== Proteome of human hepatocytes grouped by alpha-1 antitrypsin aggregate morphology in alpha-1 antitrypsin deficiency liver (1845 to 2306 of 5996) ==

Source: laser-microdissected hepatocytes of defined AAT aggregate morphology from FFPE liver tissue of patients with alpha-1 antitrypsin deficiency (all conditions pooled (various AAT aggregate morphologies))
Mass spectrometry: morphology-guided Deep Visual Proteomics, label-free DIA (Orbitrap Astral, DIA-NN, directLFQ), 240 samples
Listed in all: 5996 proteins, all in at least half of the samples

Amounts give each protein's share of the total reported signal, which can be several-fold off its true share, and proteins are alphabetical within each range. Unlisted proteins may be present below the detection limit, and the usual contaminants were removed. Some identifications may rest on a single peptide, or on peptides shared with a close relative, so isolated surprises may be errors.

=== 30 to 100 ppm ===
A2ML1, Alpha-2-macroglobulin-like protein 1
AARSD1, Alanyl-tRNA editing protein Aarsd1
AASDHPPT, L-aminoadipate-semialdehyde dehydrogenase-phosphopantetheinyl transferase
ABCD1, ATP-binding cassette sub-family D member 1
ABCD4, Lysosomal cobalamin transporter ABCD4
ABHD11, sn-1-specific diacylglycerol lipase ABHD11
ACBD3, Golgi resident protein GCP60
ACOT7, Cytosolic acyl coenzyme A thioester hydrolase
ADPRS, ADP-ribosylhydrolase ARH3
ADSL, Adenylosuccinate lyase
AFG1L, AFG1-like ATPase
AFMID, Kynurenine formamidase
AGO1, Protein argonaute-1
AKAP1, A-kinase anchor protein 1, mitochondrial
AKT2, RAC-beta serine/threonine-protein kinase
ALCAM, CD166 antigen
ANKFY1, Rabankyrin-5
APIP, Methylthioribulose-1-phosphate dehydratase
APOC2, Apolipoprotein C-II
APOO, MICOS complex subunit MIC26
APPL1, DCC-interacting protein 13-alpha
ARAF, Serine/threonine-protein kinase A-Raf
ARFGAP2, ADP-ribosylation factor GTPase-activating protein 2
ARFGEF1, Brefeldin A-inhibited guanine nucleotide-exchange protein 1
ARHGAP35, Rho GTPase-activating protein 35
ARHGEF12, Rho guanine nucleotide exchange factor 12
ARHGEF40, Rho guanine nucleotide exchange factor 40
ARL8B, ADP-ribosylation factor-like protein 8B
ARPC1B, Actin-related protein 2/3 complex subunit 1B
ASCC2, Activating signal cointegrator 1 complex subunit 2
ATAD1, Outer mitochondrial transmembrane helix translocase
ATG3, Ubiquitin-like-conjugating enzyme ATG3
ATL2, Atlastin-2
ATP5PF, ATP synthase peripheral stalk subunit F6, mitochondrial
ATP6V0A1, V-type proton ATPase 116 kDa subunit a 1
ATP6V1G1, V-type proton ATPase subunit G 1
ATP6V1H, V-type proton ATPase subunit H
BANF1, Barrier-to-autointegration factor
BCAT2, Branched-chain-amino-acid aminotransferase, mitochondrial
BTD, Biotinidase
BTF3L4, Transcription factor BTF3 homolog 4
C1QA, Complement C1q subcomponent subunit A
C1R, Complement C1r subcomponent
C4B, Complement C4-B
C8G, Complement component C8 gamma chain
CA5A, Carbonic anhydrase 5A, mitochondrial
CACNG6, Voltage-dependent calcium channel gamma-6 subunit
CACYBP, Calcyclin-binding protein
CAD, Multifunctional protein CAD
CASK, Peripheral plasma membrane protein CASK
CAVIN1, Caveolae-associated protein 1
CC2D1A, Coiled-coil and C2 domain-containing protein 1A
CCDC47, PAT complex subunit CCDC47
CCDC90B, Coiled-coil domain-containing protein 90B, mitochondrial
CCDC93, Coiled-coil domain-containing protein 93
CCS, Copper chaperone for superoxide dismutase
CD2AP, CD2-associated protein
CDC5L, Cell division cycle 5-like protein
CDIPT, CDP-diacylglycerol--inositol 3-phosphatidyltransferase
CEACAM1, Cell adhesion molecule CEACAM1
CFI, Complement factor I
CFL2, Cofilin-2
CLINT1, Clathrin interactor 1
CLPTM1, Putative lipid scramblase CLPTM1
CLPTM1L, Lipid scramblase CLPTM1L
CLTB, Clathrin light chain B
COBLL1, Cordon-bleu protein-like 1
COL4A1, Collagen alpha-1(IV) chain
COMTD1, Catechol O-methyltransferase domain-containing protein 1
COPS2, COP9 signalosome complex subunit 2
COPS4, COP9 signalosome complex subunit 4
COQ6, Ubiquinone biosynthesis monooxygenase COQ6, mitochondrial
COTL1, Coactosin-like protein
CPQ, Carboxypeptidase Q
CPSF1, Cleavage and polyadenylation specificity factor subunit 1
CPSF7, Cleavage and polyadenylation specificity factor subunit 7
CPVL, Probable serine carboxypeptidase CPVL
CRK, Adapter molecule crk
CSNK1A1, Casein kinase I isoform alpha
CSNK2A1, Casein kinase II subunit alpha
CTBP1, C-terminal-binding protein 1
CTPS1, CTP synthase 1
CTSA, Lysosomal protective protein
CTSC, Dipeptidyl peptidase 1
CUL1, Cullin-1
CXADR, Coxsackievirus and adenovirus receptor
CYB5B, Cytochrome b5 type B
CYRIB, CYFIP-related Rac1 interactor B
DAP3, Small ribosomal subunit protein mS29
DAZAP1, DAZ-associated protein 1
DBNL, Drebrin-like protein
DCAF11, DDB1- and CUL4-associated factor 11
DCN, Decorin
DCTN2, Dynactin subunit 2
DDX21, Nucleolar RNA helicase 2
DHRS11, Dehydrogenase/reductase SDR family member 11
DLG1, Disks large homolog 1
DMAC2L, ATP synthase subunit s, mitochondrial
DNAJA2, DnaJ homolog subfamily A member 2
DNAJC13, DnaJ homolog subfamily C member 13
DNAJC7, DnaJ homolog subfamily C member 7
DNPH1, 5-hydroxymethyl-dUMP N-hydrolase
DPP7, Dipeptidyl peptidase 2
DRG1, Developmentally-regulated GTP-binding protein 1
DRG2, Developmentally-regulated GTP-binding protein 2
DTX3L, E3 ubiquitin-protein ligase DTX3L
DUSP23, Dual specificity protein phosphatase 23
DYNC1I2, Cytoplasmic dynein 1 intermediate chain 2
DYNC1LI2, Cytoplasmic dynein 1 light intermediate chain 2
DYNLRB1, Dynein light chain roadblock-type 1
EEF1A2, Elongation factor 1-alpha 2
EEF1E1, Eukaryotic translation elongation factor 1 epsilon-1
EGFR, Epidermal growth factor receptor
EHD2, EH domain-containing protein 2
EIF1B/EIF1, Eukaryotic translation initiation factor 1b
EIF2AK2, Interferon-induced, double-stranded RNA-activated protein kinase
EIF2B4, Translation initiation factor eIF2B subunit delta
EIF2B5, Translation initiation factor eIF2B subunit epsilon
EIF3I, Eukaryotic translation initiation factor 3 subunit I
EIF3J, Eukaryotic translation initiation factor 3 subunit J
EIF4B, Eukaryotic translation initiation factor 4B
EIF4G3, Eukaryotic translation initiation factor 4 gamma 3
ELMOD2, ELMO domain-containing protein 2
ENDOG, Endonuclease G, mitochondrial
ENOPH1, Enolase-phosphatase E1
ENPP1, Ectonucleotide pyrophosphatase/phosphodiesterase family member 1
EPPK1, Epiplakin
ERH, Enhancer of rudimentary homolog
EXOC2, Exocyst complex component 2
EXOC4, Exocyst complex component 4
EXOC7, Exocyst complex component 7
F7, Coagulation factor VII
FABP4, Fatty acid-binding protein, adipocyte
FABP5, Fatty acid-binding protein 5
FAF2, FAS-associated factor 2
FARS2, Phenylalanine--tRNA ligase, mitochondrial
FCSK, L-fucose kinase
FGL1, Fibrinogen-like protein 1
FMC1, Protein FMC1 homolog
FNTA, Protein farnesyltransferase/geranylgeranyltransferase type-1 subunit alpha
FOXRED1, FAD-dependent oxidoreductase domain-containing protein 1
FUBP3, Far upstream element-binding protein 3
FUCA2, Plasma alpha-L-fucosidase
G6PD, Glucose-6-phosphate 1-dehydrogenase
GAK, Cyclin-G-associated kinase
GC, Vitamin D-binding protein
GCAT, 2-amino-3-ketobutyrate coenzyme A ligase, mitochondrial
GHDC, GH3 domain-containing protein
GLG1, Golgi apparatus protein 1
GLS, Glutaminase kidney isoform, mitochondrial
GMFB, Glia maturation factor beta
GNS, N-acetylglucosamine-6-sulfatase
GOLGA4, Golgin subfamily A member 4
GOLGA5, Golgin subfamily A member 5
GOLM1, Golgi membrane protein 1
GORASP2, Golgi reassembly-stacking protein 2
GPNMB, Transmembrane glycoprotein NMB
GPT2, Alanine aminotransferase 2
GPX3, Glutathione peroxidase 3
GRIPAP1, GRIP1-associated protein 1
GYS1, Glycogen [starch] synthase, muscle
H2AZ1/H2AZ2, Histone H2A.Z
H2BC20P/H2BC19P, Putative histone H2B type 2-C
HBG2, Hemoglobin subunit gamma-2
HCFC1, Host cell factor 1
HECTD1, E3 ubiquitin-protein ligase HECTD1
HGH1, Protein HGH1 homolog
HK1, Hexokinase-1
HMGB1, High mobility group protein B1
HNRNPA0, Heterogeneous nuclear ribonucleoprotein A0
HNRNPF, Heterogeneous nuclear ribonucleoprotein F
HNRNPH1, Heterogeneous nuclear ribonucleoprotein H
HNRNPH3, Heterogeneous nuclear ribonucleoprotein H3
HOGA1, 4-hydroxy-2-oxoglutarate aldolase, mitochondrial
HOOK1, Protein Hook homolog 1
HTT, Huntingtin
HYI, Putative hydroxypyruvate isomerase
IAH1, Isoamyl acetate-hydrolyzing esterase 1 homolog
IDI1, Isopentenyl-diphosphate Delta-isomerase 1
IGF2R, Cation-independent mannose-6-phosphate receptor
IGHV3-7, Immunoglobulin heavy variable 3-7
IGHV3-74, Immunoglobulin heavy variable 3-74
IKBIP, Inhibitor of nuclear factor kappa-B kinase-interacting protein
IPO4, Importin-4
IPO7, Importin-7
ISCA2, Iron-sulfur cluster assembly 2 homolog, mitochondrial
IST1, IST1 homolog
ITPRID2, Protein ITPRID2
KANK2, KN motif and ankyrin repeat domain-containing protein 2
KCTD12, BTB/POZ domain-containing protein KCTD12
KGD4, Alpha-ketoglutarate dehydrogenase component 4
KIF1B, Kinesin-like protein KIF1B
KLC4, Kinesin light chain 4
KPNA4, Importin subunit alpha-3
LAMB1, Laminin subunit beta-1
LAMTOR1, Ragulator complex protein LAMTOR1
LAMTOR3, Ragulator complex protein LAMTOR3
LARP1, La-related protein 1
LARP4, La-related protein 4
LBP, Lipopolysaccharide-binding protein
LBR, Delta(14)-sterol reductase LBR
LDAH, Lipid droplet-associated hydrolase
LGALS1, Galectin-1
LIMA1, LIM domain and actin-binding protein 1
LIPA, Lysosomal acid lipase/cholesteryl ester hydrolase
LLGL2, LLGL scribble cell polarity complex component 2
LONP2, Lon protease homolog 2, peroxisomal
LPIN2, Phosphatidate phosphatase LPIN2
LRPAP1, Alpha-2-macroglobulin receptor-associated protein
LRRFIP1, Leucine-rich repeat flightless-interacting protein 1
LSM3, U6 snRNA-associated Sm-like protein LSm3
LUC7L2, Putative RNA-binding protein Luc7-like 2
LYN, Tyrosine-protein kinase Lyn
MACROD1, ADP-ribose glycohydrolase MACROD1
MAN2B1, Lysosomal alpha-mannosidase
MAPK1, Mitogen-activated protein kinase 1
MAPK14, Mitogen-activated protein kinase 14
MAPRE2, Microtubule-associated protein RP/EB family member 2
MARCKS, Myristoylated alanine-rich C-kinase substrate
MCAT, Malonyl-CoA-acyl carrier protein transacylase, mitochondrial
MCTS1, Malignant T-cell-amplified sequence 1
MECR, Enoyl-[acyl-carrier-protein] reductase, mitochondrial
MEMO1, Protein MEMO1
MINK1, Misshapen-like kinase 1
MINPP1, Multiple inositol polyphosphate phosphatase 1
MIOS, GATOR2 complex protein MIOS
MIPEP, Mitochondrial intermediate peptidase
MPDZ, Multiple PDZ domain protein
MPP1, 55 kDa erythrocyte membrane protein
MRE11, Double-strand break repair protein MRE11
MRI1, Methylthioribose-1-phosphate isomerase
MRPL1, Large ribosomal subunit protein uL1m
MRPL19, Large ribosomal subunit protein bL19m
MRPL23, Large ribosomal subunit protein uL23m
MRPL39, Large ribosomal subunit protein mL39
MRPL4, Large ribosomal subunit protein uL4m
MRPL44, Large ribosomal subunit protein mL44
MRPL46, Large ribosomal subunit protein mL46
MRPL47, Large ribosomal subunit protein uL29m
MRPL58, Large ribosomal subunit protein mL62
MRPS23, Small ribosomal subunit protein mS23
MRPS7, Small ribosomal subunit protein uS7m
MSRB2, Methionine-R-sulfoxide reductase B2, mitochondrial
MT-ND4, NADH-ubiquinone oxidoreductase chain 4
MTARC1, Mitochondrial amidoxime-reducing component 1
MVD, Diphosphomevalonate decarboxylase
MVK, Mevalonate kinase
MYBBP1A, Myb-binding protein 1A
MYO3B, Myosin-IIIb
MYO5B, Unconventional myosin-Vb
NAA15, N-alpha-acetyltransferase 15, NatA auxiliary subunit
NAAA, N-acylethanolamine-hydrolyzing acid amidase
NADSYN1, Glutamine-dependent NAD(+) synthetase
NARS2, Asparaginyl-tRNA synthetase
NAT10, RNA cytidine acetyltransferase
NBAS, NBAS subunit of NRZ tethering complex
NDRG1, Protein NDRG1
NDUFA2, NADH dehydrogenase [ubiquinone] 1 alpha subcomplex subunit 2
NDUFA7, NADH dehydrogenase [ubiquinone] 1 alpha subcomplex subunit 7
NDUFA8, NADH dehydrogenase [ubiquinone] 1 alpha subcomplex subunit 8
NDUFAF7, Protein arginine methyltransferase NDUFAF7, mitochondrial
NDUFB1, NADH dehydrogenase [ubiquinone] 1 beta subcomplex subunit 1
NDUFB3, NADH dehydrogenase [ubiquinone] 1 beta subcomplex subunit 3
NDUFS6, NADH dehydrogenase [ubiquinone] iron-sulfur protein 6, mitochondrial
NEDD8, Ubiquitin-like protein NEDD8
NEK9, Serine/threonine-protein kinase Nek9
NENF, Neudesin
NEU1, Sialidase-1
NFS1, Cysteine desulfurase
NFU1, NFU1 iron-sulfur cluster scaffold homolog, mitochondrial
NHERF2, Na(+)/H(+) exchange regulatory cofactor NHE-RF2
NHLRC2, NHL repeat-containing protein 2
NID2, Nidogen-2
NLRX1, NLR family member X1
NMNAT1, Nicotinamide/nicotinic acid mononucleotide adenylyltransferase 1
NMT1, Glycylpeptide N-tetradecanoyltransferase 1
NOL3, Nucleolar protein 3
NOP14, Nucleolar protein 14
NPLOC4, Nuclear protein localization protein 4 homolog
NRDC, Nardilysin
NT5C, 5'(3')-deoxyribonucleotidase, cytosolic type
NT5C2, Cytosolic purine 5'-nucleotidase
NTPCR, Cancer-related nucleoside-triphosphatase
NUDT19, Acyl-coenzyme A diphosphatase NUDT19
NUDT8, Mitochondrial coenzyme A diphosphatase NUDT8
NUDT9, ADP-ribose pyrophosphatase, mitochondrial
NUP205, Nuclear pore complex protein Nup205
NUP210, Nuclear pore membrane glycoprotein 210
NUP214, Nuclear pore complex protein Nup214
NUP98, Nuclear pore complex protein Nup98-Nup96
NUTF2, Nuclear transport factor 2
ODAD3, Outer dynein arm-docking complex subunit 3
OGFR, Opioid growth factor receptor
PABPN1, Polyadenylate-binding protein 2
PAFAH1B3, Platelet-activating factor acetylhydrolase IB subunit alpha1
PALMD, Palmdelphin
PCYT1A, Choline-phosphate cytidylyltransferase A
PDCD10, Programmed cell death protein 10
PDCD4, Programmed cell death protein 4
PDCD5, Programmed cell death protein 5
PEX11B, Peroxisomal membrane protein 11B
PEX11G, Peroxisomal membrane protein 11C
PEX5, Peroxisomal targeting signal 1 receptor
PEX6, Peroxisomal ATPase PEX6
PFKM, ATP-dependent 6-phosphofructokinase, muscle type
PIBF1, Progesterone-induced-blocking factor 1
PIR, Pirin
PITHD1, PITH domain-containing protein 1
PKN2, Serine/threonine-protein kinase N2
PKP1, Plakophilin-1
PLEKHA6, Pleckstrin homology domain-containing family A member 6
PLEKHA7, Pleckstrin homology domain-containing family A member 7
PLGRKT, Plasminogen receptor (KT)
PLIN3, Perilipin-3
PLIN4, Perilipin-4
PLS1, Plastin-1
PLXNB2, Plexin-B2
PML, Protein PML
PPFIBP2, Liprin-beta-2
PPP2R2A, Serine/threonine-protein phosphatase 2A 55 kDa regulatory subunit B alpha isoform
PPP2R5A, Serine/threonine-protein phosphatase 2A 56 kDa regulatory subunit alpha isoform
PPP2R5D, Serine/threonine-protein phosphatase 2A 56 kDa regulatory subunit delta isoform
PPP3CA, Protein phosphatase 3 catalytic subunit alpha
PREB, Guanine nucleotide-exchange factor SEC12
PRKAB2, 5'-AMP-activated protein kinase subunit beta-2
PRMT5, Protein arginine N-methyltransferase 5
PRPF19, Pre-mRNA-processing factor 19
PRPS2, Ribose-phosphate pyrophosphokinase 2
PRPSAP1, Phosphoribosyl pyrophosphate synthase-associated protein 1
PSMB10, Proteasome subunit beta type-10
PTCD3, Small ribosomal subunit protein mS39
PTER, N-acetyltaurine hydrolase
PTGES2, Prostaglandin E synthase 2
PTGR2, Prostaglandin reductase 2
PTK2, Focal adhesion kinase 1
PUS1, Pseudouridylate synthase 1 homolog
PYCARD, Apoptosis-associated speck-like protein containing a CARD
QNG1, Queuosine 5'-phosphate N-glycosylase/hydrolase
RAB13, Ras-related protein Rab-13
RAB3GAP2, Rab3 GTPase-activating protein non-catalytic subunit
RAB5A, Ras-related protein Rab-5A
RAB8A, Ras-related protein Rab-8A
RAD23A, UV excision repair protein RAD23 homolog A
RAD50, DNA repair protein RAD50
RBBP4, Histone-binding protein RBBP4
RBM39, RNA-binding protein 39
RDH10, Retinol dehydrogenase 10
REEP5, Receptor expression-enhancing protein 5
ROCK1, Rho-associated protein kinase 1
RPL39/RPL39P5, Large ribosomal subunit protein eL39
RPLP1, Large ribosomal subunit protein P1
RPS27, Small ribosomal subunit protein eS27
RSU1, Ras suppressor protein 1
RTN4, Reticulon-4
RUSF1, RUS family member 1
SAFB, Scaffold attachment factor B1
SARNP, SAP domain-containing ribonucleoprotein
SCRN3, Secernin-3
SCYL1, N-terminal kinase-like protein
SEL1L, Protein sel-1 homolog 1
SERPINA4, Kallistatin
SERPIND1, Heparin cofactor 2
SERPINF1, Pigment epithelium-derived factor
SFXN2, Sideroflexin-2
SH3BGRL2, SH3 domain-binding glutamic acid-rich-like protein 2
SIAE, Sialate O-acetylesterase
SIRT3, NAD-dependent protein deacetylase sirtuin-3, mitochondrial
SIRT5, NAD-dependent protein deacylase sirtuin-5, mitochondrial
SLC13A5, Na(+)/citrate cotransporter
SLC16A1, Monocarboxylate transporter 1
SLC25A24, Mitochondrial adenyl nucleotide antiporter SLC25A24
SLC25A6, ADP/ATP translocase 3
SLC38A3, Sodium-coupled neutral amino acid transporter 3
SLC67A1, Solute carrier family 67 member A1
SLCO1B3, Solute carrier organic anion transporter family member 1B3
SLCO2B1, Solute carrier organic anion transporter family member 2B1
SMAP2, Stromal membrane-associated protein 2
SMC3, Structural maintenance of chromosomes protein 3
SMPD1, Sphingomyelin phosphodiesterase
SMU1, WD40 repeat-containing protein SMU1
SNAP29, Synaptosomal-associated protein 29
SNRNP40, U5 small nuclear ribonucleoprotein 40 kDa protein
SNX17, Sorting nexin-17
SNX18, Sorting nexin-18
SNX6, Sorting nexin-6
SNX9, Sorting nexin-9
SON, Protein SON
SORL1, Sortilin-related receptor
SP100, Nuclear autoantigen Sp-100
SPTB, Spectrin beta chain, erythrocytic
SRM, Spermidine synthase
SRPRB, Signal recognition particle receptor subunit beta
SRRT, Serrate RNA effector molecule homolog
SSRP1, FACT complex subunit SSRP1
STAB1, Stabilin-1
STAT5B, Signal transducer and activator of transcription 5B
STIM1, Stromal interaction molecule 1
STXBP3, Syntaxin-binding protein 3
SUGT1, Protein SGT1 homolog
SULT1A2, Sulfotransferase 1A2
SUN2, SUN domain-containing protein 2
SUPT16H, FACT complex subunit SPT16
TAP1, Antigen peptide transporter 1
TARDBP, TAR DNA-binding protein 43
TBC1D15, TBC1 domain family member 15
TBC1D17, TBC1 domain family member 17
TBC1D24, TBC1 domain family member 24
TBL2, Transducin beta-like protein 2
TBRG4, FAST kinase domain-containing protein 4
TCERG1, Transcription elongation regulator 1
TFRC, Transferrin receptor protein 1
TIAL1, Nucleolysin TIAR
TIMM21, Mitochondrial import inner membrane translocase subunit Tim21
TIMM50, Mitochondrial import inner membrane translocase subunit TIM50
TIMM9, Mitochondrial import inner membrane translocase subunit Tim9
TLCD4, TLC domain-containing protein 4
TM9SF3, Transmembrane 9 superfamily member 3
TMED7, Transmembrane emp24 domain-containing protein 7
TMEM214, Transmembrane protein 214
TMEM70, Transmembrane protein 70, mitochondrial
TMLHE, Trimethyllysine dioxygenase, mitochondrial
TMOD3, Tropomodulin-3
TMUB1, Transmembrane and ubiquitin-like domain-containing protein 1
TMX4, Thioredoxin-related transmembrane protein 4
TNPO3, Transportin-3
TNS2, Tensin-2
TOMM5, Mitochondrial import receptor subunit TOM5 homolog
TOR1A, Torsin-1A
TP53I3, Quinone oxidoreductase PIG3
TPD52, Tumor protein D52
TPD52L2, Tumor protein D54
TPP1, Tripeptidyl-peptidase 1
TRAPPC3, Trafficking protein particle complex subunit 3
TSN, Translin
TTPA, Alpha-tocopherol transfer protein
TWF1, Twinfilin-1
UBA2, SUMO-activating enzyme subunit 2
UBE2D3, Ubiquitin-conjugating enzyme E2 D3
UBE2I, SUMO-conjugating enzyme UBC9
UBE2M, NEDD8-conjugating enzyme Ubc12
UBE4A, Ubiquitin conjugation factor E4 A
UCHL3, Ubiquitin carboxyl-terminal hydrolase isozyme L3
UFM1, Ubiquitin-fold modifier 1
UGT2A3, UDP-glucuronosyltransferase 2A3
UGT2B17, UDP-glucuronosyltransferase 2B17
URB1, Nucleolar pre-ribosomal-associated protein 1
USP10, Ubiquitin carboxyl-terminal hydrolase 10
USP15, Ubiquitin carboxyl-terminal hydrolase 15
VAC14, Protein VAC14 homolog
VAPB, Vesicle-associated membrane protein-associated protein B/C
VASP, Vasodilator-stimulated phosphoprotein
VAT1, Synaptic vesicle membrane protein VAT-1 homolog
VAV2, Guanine nucleotide exchange factor VAV2
VIL1, Villin-1
VPS25, Vacuolar protein-sorting-associated protein 25
VPS35L, VPS35 endosomal protein-sorting factor-like
VWA5A, von Willebrand factor A domain-containing protein 5A
WASHC4, WASH complex subunit 4
WDR77, Methylosome protein WDR77
XPNPEP3, Xaa-Pro aminopeptidase 3
YTHDC2, 3'-5' RNA helicase YTHDC2
ZYX, Zyxin